C34B2.5 (TPR_REGION domain-containing protein), Caenorhabditis elegans

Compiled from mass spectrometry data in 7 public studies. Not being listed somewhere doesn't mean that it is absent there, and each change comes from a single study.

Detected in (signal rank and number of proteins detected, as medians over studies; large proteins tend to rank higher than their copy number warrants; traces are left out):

- young adult	rank 1900 of 5400 (1 study)
- larva	rank 2200 of 3300 (1 study)
- whole body	rank 2900 of 5100 (3 studies, 2400 to 3100)
- whole organism	rank 2600 of 3800 (1 study)

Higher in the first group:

- day 5 vs day 1 of adulthood, wild type — whole adult C. elegans worms — 1.6-fold (n=4)

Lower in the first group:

- UV-B (60 mJ/cm2, 6 h) vs mock treatment — whole L1 larvae of Caenorhabditis elegans (wild type N2) — 1.5-fold (n=5)
- UV-B (60 mJ/cm2, 6 h) vs mock treatment — whole L1 larvae of Caenorhabditis elegans lin-52(n771) mutants — 1.5-fold (n=5)
- adult day 12 vs adult day 2, both control RNAi — whole adult Caenorhabditis elegans worms fed E. coli HT115 — 1.9-fold (n=5)